# RBP3, Retinol-binding protein 3, Bos taurus

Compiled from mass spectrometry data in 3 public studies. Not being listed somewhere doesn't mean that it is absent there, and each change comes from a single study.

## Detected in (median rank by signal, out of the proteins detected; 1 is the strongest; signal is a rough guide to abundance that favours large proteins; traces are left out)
vitreous humor | no. 11 of 1200 (1 study)

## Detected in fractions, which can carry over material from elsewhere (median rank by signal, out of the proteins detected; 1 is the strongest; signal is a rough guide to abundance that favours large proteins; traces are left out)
vitreous humor, extracellular vesicles | no. 2 of 970 (1 study)
rod outer segments, membranes | no. 79 of 2900 (1 study)
retinal rod outer segment discs, soluble fraction | no. 31 of 140 (1 study)